**Phe-Arg**

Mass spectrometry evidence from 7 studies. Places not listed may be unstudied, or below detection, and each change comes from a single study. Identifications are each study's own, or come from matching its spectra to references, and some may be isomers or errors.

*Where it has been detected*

- cultured cells (Eggerthella lenta): 1 study
- cultured cells (Fusobacterium nucleatum): 1 study
- liver (Homo sapiens): 1 study
- jejunum lumen (Homo sapiens): 1 study
- blood serum (Homo sapiens): 1 study
- cecal contents (Mus musculus): 1 study
- cecal contents (Mus musculus with Eggerthella lenta): 1 study
- large intestine contents (Mus musculus): 1 study
- large intestine contents (Mus musculus with Eggerthella lenta): 1 study
- small intestine contents (Mus musculus): 1 study
- small intestine contents (Mus musculus with Eggerthella lenta): 1 study
- small intestine lumen (microbial community with Homo sapiens): 1 study
- stool (microbial community with Homo sapiens): 1 study

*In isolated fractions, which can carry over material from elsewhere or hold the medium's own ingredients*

- cultured cells, culture medium (Eggerthella lenta): 1 study

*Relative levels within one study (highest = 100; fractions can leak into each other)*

- Mus musculus: medulla 100, pons 100, cerebral cortex 50, cerebellum 49, down to hippocampus 1

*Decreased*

- 48 h vs 6 h of growth in Gifu-R medium [anaerobic liquid cultures of Eggerthella lenta (cells and medium)]: 6.1x (n=3)
- 48 h vs 6 h of growth in Mega-R medium [anaerobic liquid cultures of Eggerthella lenta (cells and medium)]: 16x (n=3)
- 48 h vs 6 h of growth in CHG medium [anaerobic liquid cultures of Fusobacterium nucleatum (cells and medium)]: 7.1x (n=3)
- 48 h vs 6 h of growth in Gifu medium [anaerobic liquid cultures of Fusobacterium nucleatum (cells and medium)]: 19x (n=3)
- 48 h vs 6 h of growth in Mega medium [anaerobic liquid cultures of Fusobacterium nucleatum (cells and medium)]: 6.4x (n=3)